Arp2, Actin-related protein 2, Drosophila melanogaster

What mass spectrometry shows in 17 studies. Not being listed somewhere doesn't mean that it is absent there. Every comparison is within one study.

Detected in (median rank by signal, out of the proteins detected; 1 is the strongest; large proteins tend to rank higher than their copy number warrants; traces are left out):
* midgut: no. 550 of 1900 (2 studies, 420 to 680)
* S2R+ cells: no. 830 of 4200 (1 study)
* S2 cells: no. 470 of 1400 (1 study)
* S2 cells (Drosophila melanogaster with Cricket paralysis virus): no. 490 of 1400 (1 study)
* head: no. 930 of 4600 (4 studies, 300 to 1700)
* prepupa: no. 1500 of 6900 (1 study)
* preblastoderm embryo extract: no. 950 of 2500 (1 study)
* larva: no. 1600 of 5100 (2 studies, 920 to 2400)
* embryo: no. 960 of 1600 (1 study)
* whole body: no. 1500 of 3100 (3 studies, 11 to 1700)
* testis: no. 3200 of 5700 (1 study)

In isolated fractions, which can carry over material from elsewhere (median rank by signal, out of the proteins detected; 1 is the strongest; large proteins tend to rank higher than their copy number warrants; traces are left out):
* L2-4 cells, cytoplasm: no. 690 of 3300 (1 study)
* L2-4 cells, soluble nuclear extract: no. 860 of 3800 (1 study)
* L2-4 cells, chromatin: no. 830 of 3400 (1 study)
* L2-4 cells, membranes: no. 920 of 3900 (1 study)

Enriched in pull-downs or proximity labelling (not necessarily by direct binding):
* Myc::Ecd del34 pull-down vs mock, in anti-Myc immunoprecipitates from Drosophila melanogaster S2 cells: 4.7× (n=4)